== VIT_01s0011g04490 – ATP synthase subunit beta, Vitis vinifera [F6HFL0] ==

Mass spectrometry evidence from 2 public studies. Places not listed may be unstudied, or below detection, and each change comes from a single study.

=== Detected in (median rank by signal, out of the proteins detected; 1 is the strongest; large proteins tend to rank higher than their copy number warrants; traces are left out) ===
  leaf petiole (Vitis vinifera with Grapevine red blotch virus): no. 310 of 4000 (1 study)
  leaf petiole: no. 310 of 3900 (1 study)
  leaf (Vitis vinifera with Grapevine red blotch virus): no. 380 of 3000 (1 study)
  leaf: no. 400 of 2900 (1 study)
  young leaf: no. 900 of 2400 (1 study)
  young leaf (Vitis vinifera with Grapevine red blotch virus): no. 1100 of 2400 (1 study)

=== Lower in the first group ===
  berry mesocarp of Niagara Rosada grapevine; post-veraison vs pre-veraison: 2.4-fold (n=3)
  berry mesocarp of Niagara Rosada grapevine; post-veraison vs veraison: 2.3-fold (n=3)